GLYMA_03G260900 Uncharacterized protein, Glycine max

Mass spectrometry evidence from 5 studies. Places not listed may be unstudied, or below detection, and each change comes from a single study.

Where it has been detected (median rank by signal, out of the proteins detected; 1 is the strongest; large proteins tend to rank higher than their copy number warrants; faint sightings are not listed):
  tofu: #200 of 1300 (1 study)
  alternative protein food: #430 of 4300 (1 study)
  radicle: #400 of 3100 (1 study)
  seed: #460 of 3500 (1 study)
  tempeh (microbial community with Glycine max): #270 of 1100 (1 study)
  root: #620 of 5500 (1 study)
  miso (microbial community with Glycine max): #630 of 1200 (1 study)